N-alpha-Methylhistamine

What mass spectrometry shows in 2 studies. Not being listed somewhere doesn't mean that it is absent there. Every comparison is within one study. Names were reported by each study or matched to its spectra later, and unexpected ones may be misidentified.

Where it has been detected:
brain (Mus musculus)  1 study
heart (Mus musculus)  1 study
liver (Mus musculus)  1 study

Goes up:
daytime feeding vs night feeding, collected at ZT23 — heart of adult male C57BL/6 mice — 2.6× (n=3)